Troponin T (APZ42_015072), Daphnia magna

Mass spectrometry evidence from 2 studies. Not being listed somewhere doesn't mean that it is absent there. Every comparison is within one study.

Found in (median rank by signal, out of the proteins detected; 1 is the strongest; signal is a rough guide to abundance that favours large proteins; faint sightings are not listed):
- whole body  rank 75 of 4400 (1 study)
- whole organism  rank 180 of 2300 (1 study)
- gut  rank 380 of 5000 (1 study)